SPS4 – Sucrose-phosphate synthase 4, Arabidopsis thaliana

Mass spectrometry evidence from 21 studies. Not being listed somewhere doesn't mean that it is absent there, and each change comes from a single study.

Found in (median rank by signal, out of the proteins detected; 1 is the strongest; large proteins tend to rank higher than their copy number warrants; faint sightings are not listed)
- root: rank 2200 of 6600 (3 studies, 900 to 5500)
- shoot: rank 2300 of 5200 (4 studies, 360 to 4000)
- leaf: rank 1800 of 3000 (4 studies, 1400 to 2500)
- rosette: rank 2200 of 4000 (2 studies, 1500 to 2900)
- seedling: rank 2400 of 4700 (5 studies, 1600 to 3000)
- whole plant: rank 3100 of 7500 (2 studies, 1200 to 5000)

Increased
- Arabidopsis thaliana plants; carbon starvation vs control with carbon, in atg5 knockout: 2.5x (n=4)

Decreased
- Arabidopsis thaliana suspension cell cultures; phosphate vs phosphate-starved: 3.1x (n=4)
- leaves of 28-day-old Arabidopsis thaliana plants; pNHP1 line vs wild type: 1.9x (n=3)
- roots of 11-day-old Arabidopsis thaliana seedlings; 10 mM KNO3 vs 1 mM KNO3, in anac mutant: 3.6x (n=3)
- whole Arabidopsis thaliana plants; var1-1 mutant vs wild type, at 22 °C: 2.3x (n=3)
- whole Arabidopsis thaliana plants; var1-1 mutant vs wild type, under cold stress at 12 °C: quantified only in WT cold (n=3)
- shoots of Arabidopsis thaliana seedlings; 48 h phosphate resupply vs continued phosphate starvation: 2x (n=4)